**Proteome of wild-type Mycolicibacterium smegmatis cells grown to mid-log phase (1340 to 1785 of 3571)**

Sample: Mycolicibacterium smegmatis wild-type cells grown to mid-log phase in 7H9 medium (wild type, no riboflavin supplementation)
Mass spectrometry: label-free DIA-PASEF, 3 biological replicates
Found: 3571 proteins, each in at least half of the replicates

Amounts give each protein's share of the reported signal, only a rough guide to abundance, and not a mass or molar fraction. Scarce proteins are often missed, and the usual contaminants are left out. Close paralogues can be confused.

gene_name	protein_name	amount (%)	found_in
MSMEG_0959	putative conserved transmembrane protein	0.014	3/3
MSMEG_4342	metallo-beta-lactamase family protein	0.014	3/3
MSMEG_2359	methionine synthase, vitamin-B12 independent	0.014	3/3
phoP	DNA-binding response regulator PhoP	0.014	3/3
MSMEG_2111	Secreted chorismate mutase	0.014	3/3
MSMEG_0743	xanthine dehydrogenase	0.014	3/3
MSMEG_0203	IS1096, tnpR protein	0.014	3/3
MSMEG_6141	N-acyl-D-glutamate amidohydrolase	0.014	3/3
mtnP	S-methyl-5'-thioadenosine phosphorylase	0.014	3/3
MSMEG_3442	cyclohexadienyl dehydratase	0.014	3/3
MSMEG_6875	endoribonuclease L-PSP family protein	0.014	3/3
MSMEG_5223	DUF6542 domain-containing protein	0.014	3/3
rlmN	Probable dual-specificity RNA methyltransferase RlmN	0.014	3/3
pstB	Phosphate import ATP-binding protein PstB	0.014	3/3
MSMEG_3040	beta-lactamase	0.014	3/3
MSMEG_5878	serine esterase, cutinase family protein	0.014	3/3
MSMEG_3768	macrolide-transport ATP-binding protein abc transporter	0.014	3/3
MSMEG_6319	penicillin-binding protein, transpeptidase	0.014	3/3
MSMEG_4826	putative acyl-CoA dehydrogenase	0.014	3/3
MSMEG_0982	immunogenic protein	0.014	3/3
MSMEG_3045	integral membrane protein	0.014	3/3
MSMEG_0304	acyl-CoA synthase	0.014	3/3
MSMEG_6780	phenazine biosynthesis protein PhzF	0.014	3/3
MSMEG_4971	oxidoreductase	0.014	3/3
MSMEG_4193	phosphoglycerate mutase family protein	0.014	3/3
MSMEG_4779	probable regulatory protein	0.014	3/3
MSMEG_0048	pyridoxamine 5'-phosphate oxidase family protein	0.014	3/3
kdc	Alpha-keto-acid decarboxylase	0.014	3/3
MSMEG_3748	thiamin pyrophosphokinase, catalytic domain protein	0.014	3/3
fbiD	Phosphoenolpyruvate guanylyltransferase	0.014	3/3
MSMEG_2753	Transmembrane protein	0.014	3/3
ksdD	3-oxosteroid 1-dehydrogenase	0.014	3/3
MSMEG_3021	AAA ATPase, central region	0.014	3/3
MSMEG_5505	DUF1707 domain-containing protein	0.014	3/3
MSMEG_5697	integral membrane protein	0.014	3/3
MSMEG_4934	ATP:cob(I)alamin adenosyltransferase	0.014	3/3
MSMEG_1739	enoyl-CoA hydratase/isomerase family protein	0.014	3/3
sir2	NAD-dependent protein deacylase Sir2	0.014	3/3
MSMEG_0436	allophanate hydrolase subunit 1	0.013	3/3
MSMEG_6183	serine protease	0.013	3/3
MSMEG_3496	MmpL4 protein	0.013	3/3
MSMEG_4479	Uncharacterized protein	0.013	3/3
MSMEG_5577	Fructokinase	0.013	3/3
MSMEG_1305	TetR family protein regulatory protein	0.013	3/3
murB	UDP-N-acetylenolpyruvoylglucosamine reductase	0.013	3/3
kshA	3-ketosteroid-9-alpha-monooxygenase, oxygenase component	0.013	3/3
obg	GTPase Obg	0.013	3/3
MSMEG_3290	regulatory protein	0.013	3/3
MSMEG_5002	YhaN AAA domain-containing protein	0.013	3/3
MSMEG_1703	amidohydrolase	0.013	3/3
menG	Demethylmenaquinone methyltransferase	0.013	3/3
MSMEG_4321	DUF3052 domain-containing protein	0.013	3/3
MSMEG_0929	ErfK/YbiS/YcfS/YnhG family protein	0.013	3/3
MSMEG_1129	D-amino-acid dehydrogenase	0.013	3/3
MSMEG_2787	putative riboflavin biosynthesis protein RibD	0.013	3/3
MSMEG_6892	replicative DNA helicase	0.013	3/3
MSMEG_5124	2,4-dienoyl-coA reductase	0.013	3/3
ltaE	L-threonine aldolase, low-specificity	0.013	3/3
MSMEG_4275	nicotinate-nucleotide--dimethylbenzimidazole phosphoribosyltransferase	0.013	3/3
MSMEG_2941	NAD dependent epimerase/dehydratase family protein	0.013	3/3
MSMEG_0268	transcriptional regulator, GntR family protein	0.013	3/3
MSMEG_3396	transcriptional regulator, IclR family protein	0.013	3/3
MSMEG_0947	acyltransferase	0.013	3/3
mprB	Signal transduction histidine-protein kinase/phosphatase MprB	0.013	3/3
MSMEG_2444	dienelactone hydrolase family protein	0.013	3/3
MSMEG_1210	HTH OST-type domain-containing protein	0.013	3/3
MSMEG_0629	trans-aconitate 2-methyltransferase	0.013	3/3
mimR	Propane 2-monooxygenase operon transcriptional activator MimR	0.013	3/3
dnaA	Chromosomal replication initiator protein DnaA	0.013	3/3
cdd	cytidine deaminase	0.013	3/3
MSMEG_0688	aspartate aminotransferase	0.013	3/3
MSMEG_3908	Thioesterase	0.013	3/3
dnaG	DNA primase	0.013	3/3
MSMEG_3810	Hydrolase	0.013	3/3
MSMEG_4083	putative monooxygenase	0.013	3/3
ybaK	YbaK/ebsC protein	0.013	3/3
MSMEG_1062	O-succinylbenzoic acid--CoA ligase	0.013	3/3
speB	agmatinase	0.013	3/3
MSMEG_3958	glyoxalase/bleomycin resistance protein/dioxygenase	0.013	3/3
MSMEG_0276	aldehyde-alcohol dehydrogenase	0.013	3/3
MSMEG_4079	putative hydrolase	0.013	3/3
MSMEG_5066	integral membrane protein	0.013	3/3
nrdR	Transcriptional repressor NrdR	0.013	3/3
MSMEG_2736	GTP-binding protein	0.013	3/3
MSMEG_2153	transcriptional regulator, TetR family protein	0.013	3/3
MSMEG_3645	BFN domain-containing protein	0.013	3/3
MSMEG_0681	P450 heme-thiolate protein	0.013	3/3
MSMEG_4501	sodium:dicarboxylate symporter	0.013	3/3
apt	Adenine phosphoribosyltransferase	0.013	3/3
MSMEG_4492	amidase	0.013	3/3
MSMEG_0095	Putative S-adenosyl-L-methionine-dependent methyltransferase MSMEG_0095/MSMEI_0092	0.013	3/3
MSMEG_6032	transcriptional regulator, TetR family protein	0.013	3/3
MSMEG_0366	Uncharacterized protein	0.013	3/3
MSMEG_2436	conserved hypothetical protein	0.013	3/3
MSMEG_4349	Conserved hypothetical proline rich protein	0.013	3/3
rpmG1	Large ribosomal subunit protein bL33A	0.013	3/3
MSMEG_4385	ABC transporter oligopeptide binding protein	0.013	3/3
htpX	Protease HtpX homolog	0.013	3/3
MSMEG_1140	glycerol-3-phosphate dehydrogenase 2	0.013	3/3
ku	Non-homologous end joining protein Ku	0.013	3/3
MSMEG_6401	Decaprenyl-phosphate phosphoribosyltransferase	0.013	3/3
lipB	Octanoyltransferase	0.013	3/3
MSMEG_3407	epoxide hydrolase	0.013	3/3
MSMEG_3682	SGNH hydrolase-type esterase domain-containing protein	0.013	3/3
MSMEG_4710	dihydrolipoamide acetyltransferase	0.013	3/3
MSMEG_0455	aldehyde dehydrogenase	0.013	3/3
MSMEG_1808	Fe-S metabolism associated SufE	0.013	3/3
MSMEG_0593	LUD domain-containing protein	0.013	3/3
MSMEG_5544	oxidoreductase, short chain dehydrogenase/reductase family protein	0.013	3/3
MSMEG_0136	virulence factor Mce family protein, putative	0.013	3/3
MSMEG_1832	Exonuclease	0.013	3/3
MSMEG_6575	beta-lactamase	0.013	3/3
trmB	tRNA (guanine-N(7)-)-methyltransferase	0.013	3/3
MSMEG_5213	Guanylate cyclase	0.013	3/3
MSMEG_0750	membrane protein	0.013	3/3
MSMEG_5536	Intracellular chorismate mutase	0.013	3/3
pdtaS	Sensor histidine kinase PdtaS	0.013	3/3
MSMEG_3879	short chain dehydrogenase	0.013	3/3
MSMEG_6585	acyl-CoA dehydrogenase	0.013	3/3
MSMEG_6911	ABC transporter, ATP-binding protein GluA	0.013	3/3
ureA	Urease subunit gamma	0.013	3/3
MSMEG_6201	Transglycosylase	0.012	3/3
MSMEG_6570	integral membrane protein	0.012	3/3
MSMEG_2000	SnoaL-like domain-containing protein	0.012	3/3
MSMEG_1205	cyclopropane-fatty-acyl-phospholipid synthase 1	0.012	3/3
MSMEG_3576	alpha-amylase 3	0.012	3/3
MSMEG_4470	ABC transporter	0.012	3/3
MSMEG_5885	short chain dehydrogenase	0.012	3/3
MSMEG_6069	CobW/P47K C- domain protein	0.012	3/3
MSMEG_0754	DUF3151 domain-containing protein	0.012	3/3
MSMEG_2521	amidase	0.012	3/3
MSMEG_5413	exopolyphosphatase	0.012	3/3
MSMEG_4231	UDP-N-acetylmuramoyl-tripeptide--D-alanyl-D- alanine ligase	0.012	3/3
MSMEG_0491	transcriptional regulator, LacI family protein	0.012	3/3
cobM	precorrin-4 C11-methyltransferase	0.012	3/3
MSMEG_0158	formyl-coenzyme A transferase	0.012	3/3
MSMEG_5166	Na+/solute symporter	0.012	3/3
MSMEG_3013	putative transcriptional regulator family protein	0.012	3/3
MSMEG_0029	anthranilate synthase component 2	0.012	3/3
ctpE	Calcium-transporting ATPase CtpE	0.012	3/3
MSMEG_3750	inorganic polyphosphate/ATP-NAD kinase (Poly(P)/ATP NADkinase)	0.012	3/3
MSMEG_0915	polyphosphate kinase 2 superfamily protein	0.012	3/3
selA	L-seryl-tRNA selenium transferase	0.012	3/3
MSMEG_4006	transcriptional regulator, CdaR, putative	0.012	3/3
MSMEG_1645	NADH:flavin oxidoreductase/nadh oxidase	0.012	3/3
MSMEG_3074	Low molecular weight protein antigen 6 PH domain-containing protein	0.012	3/3
MSMEG_5267	glutaryl-CoA dehydrogenase	0.012	3/3
MSMEG_4064	zinc-binding alcohol dehydrogenase	0.012	3/3
MSMEG_4715	acyl-CoA dehydrogenase	0.012	3/3
MSMEG_3140	ABC transporter ATP-binding protein, possibly in EF-3 subfamily protein	0.012	3/3
MSMEG_2623	Tat (twin-arginine translocation) pathway signal sequence domain protein	0.012	3/3
MSMEG_0092	probable transcriptional regulatory protein	0.012	3/3
MSMEG_2045	Monoxygenase	0.012	3/3
rdgB	non-canonical purine NTP pyrophosphatase, RdgB/HAM1 family protein	0.012	3/3
MSMEG_6791	3-hydroxybutyryl-CoA dehydrogenase	0.012	3/3
dthD	D-threitol dehydrogenase	0.012	3/3
MSMEG_5707	cupin domain protein	0.012	3/3
MSMEG_4381	Amidase	0.012	3/3
MSMEG_5694	DUF2771 domain-containing protein	0.012	3/3
MSMEG_5897	virulence factor mce family protein	0.012	3/3
MSMEG_0074	IS1549, transposase	0.012	3/3
MSMEG_6354	serine esterase, cutinase family protein	0.012	3/3
MSMEG_5873	Uncharacterized protein	0.012	3/3
MSMEG_6234	CBS domain pair protein	0.012	3/3
argB	Acetylglutamate kinase	0.012	3/3
MSMEG_1743	Fatty acid desaturase	0.012	3/3
MSMEG_3419	Ferritin-like domain-containing protein	0.012	3/3
MSMEG_0564	xanthine/uracil permease	0.012	3/3
MSMEG_4284	TIGR01777 family protein	0.012	3/3
MSMEG_6373	3-keto-5-aminohexanoate cleavage enzyme	0.012	3/3
MSMEG_0098	methyltransferase	0.012	3/3
rbpA	RNA polymerase-binding protein RbpA	0.012	3/3
MSMEG_5053	short chain alcohol dehydrogenase	0.012	3/3
MSMEG_6400	probable conserved transmembrane protein	0.012	3/3
MSMEG_4977	3'(2'),5'-bisphosphate nucleotidase, putative	0.012	3/3
MSMEG_5363	Uncharacterized protein	0.012	2/3
MSMEG_4248	1-acylglycerol-3-phosphate O-acyltransferase	0.012	3/3
MSMEG_0970	phosphoglycerate mutase family protein	0.012	3/3
MSMEG_0838	AsnC-family protein transcriptional regulator	0.012	3/3
MSMEG_3676	phenoxybenzoate dioxygenase beta subunit	0.012	3/3
nagA	N-acetylglucosamine-6-phosphate deacetylase	0.012	3/3
MSMEG_3506	putative amino acid decarboxylase, Pyridoxal-dependent protein	0.012	3/3
MSMEG_2687	carveol dehydrogenase	0.012	3/3
MSMEG_4288	integral membrane protein	0.012	3/3
pup	Prokaryotic ubiquitin-like protein Pup	0.012	3/3
MSMEG_2349	glycosyl hydrolase, family protein 57	0.012	3/3
MSMEG_3019	Zinc-ribbon domain-containing protein	0.012	3/3
zwf	Glucose-6-phosphate 1-dehydrogenase	0.012	3/3
MSMEG_0877	dihydrodipicolinate synthase	0.012	3/3
MSMEG_2487	4-aminobutyrate aminotransferase	0.012	3/3
MSMEG_3822	regulatory protein GntR, HTH	0.012	3/3
MSMEG_3651	membrane associated protein	0.012	3/3
MSMEG_3004	Deazaflavin-dependent nitroreductase family protein	0.012	3/3
MSMEG_3704	3-alpha-hydroxysteroid dehydrogenase	0.012	3/3
MSMEG_6459	ferredoxin-dependent glutamate synthase 1	0.012	3/3
cysD	sulfate adenylyltransferase, small subunit	0.012	3/3
MSMEG_5215	Deazaflavin-dependent nitroreductase family protein	0.012	3/3
MSMEG_6272	NAD-glutamate dehydrogenase	0.012	3/3
MSMEG_0361	Glycosyl hydrolase family protein 3	0.012	3/3
MSMEG_0047	DUF8017 domain-containing protein	0.012	3/3
MSMEG_3656	ABC transporter, permease/ATP-binding protein	0.012	3/3
MSMEG_1980	monooxygenase	0.012	3/3
eccB1	ESX-1 secretion system ATPase EccB1	0.012	3/3
MSMEG_0553	probable sugar ABC transporter, substrate-binding protein, putative	0.012	3/3
MSMEG_5029	alkanal monooxygenase alpha chain	0.012	3/3
MSMEG_4716	acetyl-/propionyl-coenzyme A carboxylase alpha chain	0.012	3/3
MSMEG_6300	transcriptional regulator, GntR family protein	0.012	3/3
MSMEG_2493	aminotransferase, class I and II family protein	0.012	3/3
MSMEG_2205	putative acyl-CoA dehydrogenase	0.011	3/3
MSMEG_4702	ABC-type transporter, permease components	0.011	3/3
MSMEG_2647	metallophosphoesterase	0.011	3/3
MSMEG_3947	6-phosphofructokinase isozyme 2	0.011	3/3
MSMEG_0973	conserved membrane protein	0.011	3/3
MSMEG_5156	base excision DNA repair protein, HhH-GPD family protein	0.011	3/3
MSMEG_2489	transcriptional regulator, GntR family protein, putative	0.011	3/3
MSMEG_2511	siderophore utilization protein	0.011	3/3
MSMEG_4711	pyruvate dehydrogenase E1 component subunit beta	0.011	3/3
folP	dihydropteroate synthase	0.011	3/3
MSMEG_1294	2-oxo-4-hydroxy-4-carboxy-5-ureidoimidazoline decarboxylase	0.011	3/3
MSMEG_5963	glycosyl transferase, family protein 2	0.011	3/3
MSMEG_4696	alpha-amylase family protein	0.011	3/3
MSMEG_0097	oxidoreductase, zinc-binding dehydrogenase family protein	0.011	3/3
MSMEG_4917	tetratricopeptide repeat domain protein	0.011	3/3
MSMEG_1157	short chain dehydrogenase	0.011	3/3
MSMEG_1483	preprotein translocase, SecY subunit	0.011	3/3
MSMEG_2986	amidohydrolase, AtzE family protein	0.011	3/3
MSMEG_2936	hydrolase, nudix family protein	0.011	3/3
MSMEG_5593	pyruvate dehydrogenase	0.011	3/3
MSMEG_4046	L-carnitine dehydratase/bile acid-inducible protein F	0.011	3/3
MSMEG_4047	dihydropteroate synthase	0.011	3/3
MSMEG_3363	regulatory protein, TetR	0.011	3/3
MSMEG_2207	beta-ketothiolase	0.011	3/3
MSMEG_5087	Cytokinin riboside 5'-monophosphate phosphoribohydrolase	0.011	3/3
rmlA	Glucose-1-phosphate thymidylyltransferase	0.011	3/3
MSMEG_5452	DUF5642 domain-containing protein	0.011	3/3
MSMEG_6451	transcriptional regulator, ArsR family protein	0.011	3/3
MSMEG_1451	arylsulfatase	0.011	3/3
deoC	deoxyribose-phosphate aldolase	0.011	3/3
MSMEG_2681	proline imino-peptidase	0.011	3/3
MSMEG_0502	Glucosidase	0.011	3/3
MSMEG_1076	Acid stress chaperone HdeA	0.011	3/3
MSMEG_3263	xylulose kinase	0.011	3/3
MSMEG_4906	ThiS family protein	0.011	3/3
MSMEG_5504	conserved secreted protein	0.011	3/3
MSMEG_0939	Ppx/GppA phosphatase family protein	0.011	3/3
MSMEG_0917	Transmembrane protein	0.011	3/3
MSMEG_0660	Bacterial extracellular solute-binding protein	0.011	3/3
MSMEG_4186	PAC2 family protein	0.011	3/3
purS	phosphoribosylformylglycinamidine synthase, PurS protein	0.011	3/3
nrdB	R2-like ligand binding oxidase	0.011	3/3
MSMEG_4580	conserved domain protein	0.011	3/3
MSMEG_1835	TobH protein	0.011	3/3
MSMEG_3228	acyl-CoA thioesterase II	0.011	3/3
ung	Uracil-DNA glycosylase	0.011	3/3
MSMEG_2698	Limonene-1,2-epoxide hydrolase domain-containing protein	0.011	3/3
MSMEG_0370	Nuclease	0.011	3/3
MSMEG_0810	putative pyrimidine permease RutG	0.011	3/3
MSMEG_2932	HIT family protein hydrolase	0.011	3/3
mtnN	MTA/SAH nucleosidase	0.011	3/3
MSMEG_0840	Transmembrane protein	0.011	3/3
MSMEG_4183	phosphoglycolate phosphatase, chromosomal	0.011	3/3
MSMEG_1191	DUF5652 domain-containing protein	0.011	3/3
MSMEG_0460	alpha/beta hydrolase fold	0.011	3/3
MSMEG_1655	hydrolase, alpha/beta fold family protein, putative	0.011	3/3
MSMEG_0691	putative transcriptional regulatory protein	0.011	3/3
dps	DNA protection during starvation protein	0.011	3/3
MSMEG_0582	succinic semialdehyde dehydrogenase	0.011	3/3
MSMEG_0823	Septum formation-related domain-containing protein	0.011	3/3
ribD	riboflavin biosynthesis protein RibD	0.011	3/3
MSMEG_2027	Nitroreductase	0.011	3/3
MSMEG_1013	ATP-binding protein	0.011	3/3
MSMEG_2357	cysteine desulfurase	0.011	3/3
dacB	Carboxypeptidase DacB	0.011	3/3
MSMEG_1247	DUF3320 domain-containing protein	0.011	3/3
lpqB	Lipoprotein LpqB	0.011	3/3
MSMEG_4475	LppP protein	0.011	3/3
MSMEG_1199	Integral membrane protein	0.011	3/3
folA	dihydrofolate reductase	0.011	3/3
MSMEG_6220	Lipoprotein	0.011	3/3
MSMEG_4985	carbonic anhydrase	0.011	3/3
sdaA	L-serine ammonia-lyase	0.011	3/3
MSMEG_1332	Uncharacterized protein	0.011	3/3
MSMEG_6688	regulatory protein	0.011	3/3
MSMEG_5895	virulence factor mce family protein	0.011	3/3
MSMEG_0665	sarcosine oxidase subunit beta, putative	0.011	3/3
MSMEG_3215	ABC-type molybdenum transport system, ATPase component/photorepair protein PhrA	0.011	3/3
MSMEG_5238	DUF4245 domain-containing protein	0.011	3/3
MSMEG_4712	pyruvate dehydrogenase E1 component, alpha subunit	0.011	3/3
MSMEG_0269	3-oxoacyl-[acyl-carrier-protein] reductase	0.011	3/3
dapE	Succinyl-diaminopimelate desuccinylase	0.011	3/3
MSMEG_0020	Periplasmic binding protein	0.011	3/3
eccE1	ESX-1 secretion system protein EccE1	0.011	3/3
MSMEG_2360	4-coumarate:CoA ligase	0.011	3/3
murD	UDP-N-acetylmuramoylalanine--D-glutamate ligase	0.011	3/3
def	Peptide deformylase	0.011	3/3
MSMEG_5285	phospholipase, patatin family protein	0.011	3/3
MSMEG_0866	DNA or RNA helicase of superfamily protein II	0.011	3/3
MSMEG_5507	Uncharacterized protein	0.011	3/3
MSMEG_2397	transcriptional regulatory protein, AsnC family protein	0.011	3/3
MSMEG_3764	UPF0434 protein MSMEG_3764	0.011	3/3
MSMEG_3059	Esterase	0.011	3/3
MSMEG_2774	diguanylate cyclase (ggdef) domain protein	0.011	3/3
MSMEG_5545	formamidopyrimidine-DNA glycosylase	0.011	3/3
MSMEG_4589	rhodanese domain protein/cystathionine beta-lyase	0.011	3/3
MSMEG_1658	ribonuclease, putative	0.011	3/3
xfp	D-xylulose 5-phosphate/D-fructose 6-phosphate phosphoketolase	0.011	3/3
MSMEG_1629	Uncharacterized protein	0.011	3/3
MSMEG_4717	Carboxyl transferase domain protein	0.011	3/3
MSMEG_2524	ABC transporter, ATP-binding protein	0.011	3/3
MSMEG_1196	SNF2 domain protein	0.011	3/3
MSMEG_2035	amine oxidase [flavin-containing] B	0.011	3/3
lepB	signal peptidase I	0.011	3/3
MSMEG_5268	Integral membrane protein	0.011	3/3
MSMEG_1763	leucine-responsive regulatory protein	0.011	3/3
MSMEG_3944	two component transcriptional regulatory protein devr	0.01	3/3
MSMEG_1818	Bacterial membrane flanked domain protein	0.01	3/3
ggt	gamma-glutamyltransferase	0.01	3/3
MSMEG_6153	DNA polymerase III subunit delta	0.01	3/3
MSMEG_1417	glyoxalase family protein	0.01	3/3
MSMEG_0049	pirin domain protein	0.01	3/3
MSMEG_5318	glutamine ABC transporter, permease/substrate-binding protein	0.01	3/3
MSMEG_2679	Winged helix-turn-helix domain-containing protein	0.01	3/3
MSMEG_5083	DivIVA domain-containing protein	0.01	3/3
MSMEG_6636	[Mn] superoxide dismutase	0.01	3/3
MSMEG_6941	R3H domain-containing protein	0.01	3/3
cpfC	Coproporphyrin III ferrochelatase	0.01	3/3
MSMEG_1245	phosphoadenosine phosphosulfate reductase	0.01	3/3
MSMEG_6071	metallo-beta-lactamase superfamily protein	0.01	3/3
MSMEG_4658	sugar ABC transporter substrate-binding protein	0.01	3/3
araB	L-ribulokinase	0.01	3/3
esxB	ESAT-6-like protein EsxB	0.01	3/3
MSMEG_3855	Lipoprotein	0.01	3/3
MSMEG_1986	tartrate dehydrogenase	0.01	3/3
MSMEG_6661	O-methyltransferase, putative	0.01	3/3
MSMEG_3608	acetyl-CoA acetyltransferase	0.01	3/3
MSMEG_1350	cyclopropane-fatty-acyl-phospholipid synthase 1	0.01	3/3
kstR	HTH-type transcriptional repressor KstR	0.01	3/3
MSMEG_6330	prephenate dehydrogenase	0.01	3/3
MSMEG_5009	ABC transporter	0.01	3/3
MSMEG_1958	PDZ domain family protein	0.01	3/3
MSMEG_2133	DUF190 domain-containing protein	0.01	3/3
ssuD	nitrilotriacetate monooxygenase component A	0.01	3/3
MSMEG_0991	NAD-dependent epimerase/dehydratase	0.01	3/3
MSMEG_0052	Uncharacterized protein	0.01	3/3
MSMEG_1252	DNA helicase	0.01	3/3
MSMEG_6258	nitroreductase family protein	0.01	3/3
ribE	riboflavin synthase, alpha subunit	0.01	3/3
MSMEG_4239	LppM protein	0.01	3/3
MSMEG_3345	transcriptional regulator, GntR family protein	0.01	3/3
MSMEG_4460	acetolactate synthase	0.01	3/3
MSMEG_2037	Luciferase-like domain-containing protein	0.01	3/3
MSMEG_6280	Nucleoid-associated protein MSMEG_6280	0.01	3/3
MSMEG_0887	Chorismate synthase	0.01	3/3
MSMEG_6112	Hydrolase	0.01	3/3
MSMEG_1211	Fatty acid desaturase	0.01	3/3
MSMEG_5236	dienelactone hydrolase family protein	0.01	3/3
MSMEG_2980	putative membrane protein	0.01	3/3
recF	DNA replication and repair protein RecF	0.01	3/3
miaB	tRNA-2-methylthio-N(6)-dimethylallyladenosine synthase	0.01	3/3
MSMEG_3799	Uncharacterized protein	0.01	3/3
MSMEG_1311	oligopeptide transporter, OPT family protein	0.01	3/3
MSMEG_6241	ATPase associated with various cellular activities, AAA-5	0.01	3/3
mshA	D-inositol 3-phosphate glycosyltransferase	0.0099	3/3
MSMEG_6198	DNA-binding protein, putative	0.0099	3/3
MSMEG_2459	transporter ATPase	0.0099	3/3
MSMEG_6238	putative two-component system sensor kinase	0.0099	3/3
MSMEG_6054		0.0099	3/3
MSMEG_5902	ABC transporter permease	0.0099	3/3
MSMEG_5592	Luciferase-like domain-containing protein	0.0099	3/3
MSMEG_2975	metallo-beta-lactamase family protein	0.0099	3/3
MSMEG_2985	fumarate hydratase class I, anaerobic	0.0099	3/3
MSMEG_3751	hemolysin A	0.0099	3/3
MSMEG_3888	Protein pafC	0.0099	3/3
MSMEG_3515	3-alpha-(or 20-beta)-hydroxysteroid dehydrogenase	0.0099	3/3
MSMEG_6753	oxidoreductase, short chain dehydrogenase/reductase family protein	0.0099	3/3
MSMEG_3063	LemA protein	0.0098	3/3
MSMEG_1929	Uncharacterized protein	0.0098	3/3
alr	Alanine racemase	0.0098	3/3
MSMEG_0628	amidohydrolase family protein	0.0098	3/3
MSMEG_0964	pyridoxamine 5'-phosphate oxidase family protein	0.0098	3/3
pth	Peptidyl-tRNA hydrolase	0.0098	3/3
MSMEG_3472	Uracil phosphoribosyltransferase	0.0098	3/3
MSMEG_6276	mur ligase family protein	0.0098	3/3
fpg	Formamidopyrimidine-DNA glycosylase	0.0098	3/3
MSMEG_5414	septum formation initiator subfamily protein, putative	0.0098	3/3
mmsB	3-hydroxyisobutyrate dehydrogenase	0.0098	3/3
MSMEG_5291	acyl-CoA synthase	0.0098	3/3
cheR	CheR methyltransferase, SAM binding domain protein	0.0098	3/3
MSMEG_1905	acyl-CoA dehydrogenase protein	0.0097	3/3
MSMEG_4998	hydrolase, alpha/beta fold family protein	0.0097	3/3
MSMEG_1073	oxidoreductase, short-chain dehydrogenase/reductase family protein	0.0097	3/3
MSMEG_3959	transcriptional regulator	0.0097	3/3
MSMEG_6208	palmitoyl-CoA hydrolase	0.0097	3/3
MSMEG_1387	putative acyl-CoA dehydrogenase	0.0097	3/3
MSMEG_1606	benzoylformate decarboxylase	0.0097	3/3
MSMEG_6601	Protein kinase	0.0097	3/3
MSMEG_6733	hydrolase, carbon-nitrogen family protein	0.0097	3/3
lexA	LexA repressor	0.0097	3/3
MSMEG_0121	rhamnolipids biosynthesis 3-oxoacyl-[acyl-carrier-protein] reductase	0.0097	3/3
MSMEG_4187	Cell envelope protein	0.0097	3/3
MSMEG_3056	ABC transporter ATP-binding protein	0.0096	3/3
MSMEG_0091	putative transcriptional regulator	0.0096	3/3
cysA	sulfate ABC transporter, ATP-binding protein	0.0096	3/3
MSMEG_1650	methyltransferase type 11	0.0096	3/3
MSMEG_3928	[NiFe] hydrogenase, alpha subunit, putative	0.0096	3/3
MSMEG_5349	Mycothiol-dependent maleylpyruvate isomerase metal-binding domain-containing protein	0.0096	3/3
MSMEG_6235	thiopurine S-methyltransferase (tpmt) superfamily protein	0.0096	3/3
MSMEG_4238	N-acetyltransferase domain-containing protein	0.0096	3/3
MSMEG_5823	conserved membrane-spanning protein	0.0096	3/3
MSMEG_1578	peptidase M22, glycoprotease	0.0096	3/3
MSMEG_0817	LysR-family protein transcriptional regulator	0.0096	3/3
MSMEG_1889	putative ribosome small subunit-dependent GTPase RsgA	0.0096	3/3
rraA	Putative 4-hydroxy-4-methyl-2-oxoglutarate aldolase	0.0096	3/3
MSMEG_3604	sorbitol utilization protein SOU2	0.0096	3/3
MSMEG_0562	ABC transporter	0.0096	3/3
MSMEG_0166	GntR-family protein transcriptional regulator	0.0095	3/3
MSMEG_6926	tRNA adenylyltransferase	0.0095	3/3
MSMEG_4564	CBS domain protein	0.0095	3/3
MSMEG_2197	FAD-dependent oxidoreductase 2 FAD binding domain-containing protein	0.0095	3/3
MSMEG_1823	TIGR03089 family protein	0.0095	3/3
MSMEG_4708	putative methyltransferase	0.0095	3/3
MSMEG_5666	DUF2630 domain-containing protein	0.0095	3/3
MSMEG_0418	succinate dehydrogenase flavoprotein subunit	0.0095	3/3
cobB	cobyrinic Acid a,c-diamide synthase	0.0095	3/3
MSMEG_5899	virulence factor Mce family protein	0.0095	3/3
MSMEG_0380	MmpS4 protein	0.0095	3/3
MSMEG_4202	Serine-threonine protein kinase	0.0094	3/3
MSMEG_3259	acyl-CoA dehydrogenase	0.0094	3/3
MSMEG_2582	Uncharacterized protein	0.0094	3/3
MSMEG_5893	Mammalian cell entry protein	0.0094	3/3
MSMEG_2264	peptidase M52, hydrogen uptake protein	0.0094	3/3
MSMEG_4126	hydrolase, isochorismatase family protein	0.0094	3/3
MSMEG_1611	transcriptional regulator, TetR family protein, putative	0.0094	3/3
MSMEG_6519	pyridoxamine 5'-phosphate oxidase family protein	0.0094	3/3
wrbA	NAD(P)H:quinone oxidoreductase, type IV	0.0094	3/3
MSMEG_5959	BioF2-like acetyltransferase domain-containing protein	0.0094	3/3
MSMEG_3786	D-amino acid deaminase	0.0094	3/3
rnc	Ribonuclease 3	0.0094	3/3
MSMEG_3577	Calpastatin	0.0093	3/3
MSMEG_1576	alpha/beta hydrolase fold	0.0093	3/3
MSMEG_6741	antar domain protein	0.0093	3/3
MSMEG_5281	LpqV protein	0.0093	3/3
MSMEG_5241	GAF family protein	0.0093	3/3
MSMEG_6024	acetoacetyl-CoA synthase	0.0093	3/3
MSMEG_4650	putative oxidoreductase YisS	0.0093	3/3
MSMEG_4295	hydrolase, alpha/beta fold family protein	0.0093	3/3